## Tpmt (Thiopurine S-methyltransferase), Rattus norvegicus

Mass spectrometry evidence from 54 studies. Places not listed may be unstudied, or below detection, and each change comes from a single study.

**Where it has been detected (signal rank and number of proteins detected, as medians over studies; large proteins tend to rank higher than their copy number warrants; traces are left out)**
• NR8383 cells	#780 of 6000 (1 study)
• kidney	#690 of 4000 (6 studies, 510 to 960)
• urine	#500 of 1900 (1 study)
• kidney tubules	#1100 of 5900 (1 study)
• spinal cord	#1200 of 6200 (3 studies, 800 to 2500)
• liver	#1000 of 3400 (11 studies, middle half 900 to 1100)
• colon	#820 of 1800 (1 study)
• glomerulus	#1800 of 6200 (1 study)
• RCS cells	#1400 of 3400 (1 study)
• heart left ventricle	#1400 of 3300 (4 studies, 500 to 1900)
• primary hepatocytes	#1300 of 2200 (1 study)
• INS-1E cells	#3000 of 10000 (1 study)
• lateral septum	#1900 of 3800 (1 study)
• right ventricle	#2200 of 5300 (1 study)
• INS-1 832/13 cells	#1800 of 3200 (1 study)
• heart ventricle	#1500 of 2100 (1 study)
• heart	#2300 of 4500 (6 studies, 1700 to 2900)
• left ventricle	#2600 of 5400 (1 study)
• PC12 cells	#2200 of 3900 (1 study)
• spleen	#1800 of 2600 (1 study)
• trigeminal ganglion	#2500 of 4800 (1 study)
• INS-1 cells	#2600 of 5000 (1 study)
• neurointermediate lobe of pituitary	#3200 of 7400 (2 studies, 2700 to 3800)
• heart primordium	#3300 of 7200 (1 study)
• frontal cortex	#3000 of 5800 (2 studies, 3000 to 3100)
• right atrium	#3200 of 5700 (1 study)
• left atrium	#3200 of 5600 (1 study)
• cerebellar white matter	#3000 of 4900 (1 study)
• hippocampus	#3900 of 8000 (3 studies, 3600 to 5100)
• cardiomyocytes	#3400 of 5500 (1 study)
• primitive heart tube	#4100 of 7100 (1 study)
• testis	#3800 of 5600 (1 study)
• cultured neuronal cells	#4300 of 6300 (1 study)
• bone marrow mesenchymal stromal cells	#5000 of 7300 (1 study)

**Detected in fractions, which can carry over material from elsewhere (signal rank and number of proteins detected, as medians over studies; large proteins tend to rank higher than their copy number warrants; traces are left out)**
• juxtamedullary renal cortex, depleted of abundant proteins	#200 of 1500 (1 study)
• outer renal cortex, depleted of abundant proteins	#270 of 1500 (1 study)
• INS-1E cells, cytoplasm	#1300 of 6800 (1 study)

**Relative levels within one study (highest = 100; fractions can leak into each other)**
• right ventricle 100, left ventricle 76, left atrium 50, right atrium 50
• kidney 100, liver 26, skeletal muscle 10, heart 9, down to lung 5
• kidney 100, skeletal muscle 16, testis 11, lung 10
• fractions of INS-1E cells: cytoplasm 100, whole 27

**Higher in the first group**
• membrane-enriched fraction of rat L6 myoblast cell line differentiated into myotubes | 3 days of differentiation vs undifferentiated myoblasts | 1.5x (n=3)
• membrane-enriched fraction of rat L6 myoblast cell line differentiated into myotubes | 7-day myotubes vs undifferentiated myoblasts | 1.6x (n=3)

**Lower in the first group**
• angiotumoroids of primary rat breast tumor cells co-cultured with adipose-derived microvascular fragments in low-attachment culture vs spheroids of primary rat breast tumor cells grown in low-attachment culture | angiotumoroid (tumor cells plus microvascular fragments) vs tumor cell spheroid | 1.8x (n=4)
• colonic epithelial cells isolated from male Wistar Munich rats | bile acid diet (1% w/w, 10 days) vs control diet | 1.4x (n=5)

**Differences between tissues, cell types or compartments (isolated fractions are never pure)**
• Rattus norvegicus | brain vs liver | quantified only in liver (n=3)
• Rattus norvegicus INS-1E cells | cytoplasm vs total lysate | 2.7x higher (n=3)
• Rattus norvegicus INS-1E cells | membrane fraction vs total lysate | quantified only in total (n=3)
• Rattus norvegicus | kidney vs lung | 19x higher (n=8, technical repeats)
• Rattus norvegicus | tubules vs glomeruli, after ex vivo perifusion | 2.6x higher (n=3)
• Rattus norvegicus | liver vs brain | 3.8x higher (n=8, technical repeats)
• Rattus norvegicus | lung vs kidney | 11x lower (n=4)
• heart tissue of rats | right atrium vs right ventricle | 2x lower (n=3)
• Rattus norvegicus | leg muscle vs kidney | 5.7x lower (n=4)
• Rattus norvegicus | testis vs liver, both fresh frozen | 8.8x lower (n=4)
• Rattus norvegicus | testis vs kidney | 8.8x lower (n=4)
• Rattus norvegicus | testis vs liver | 2.1x lower (n=3)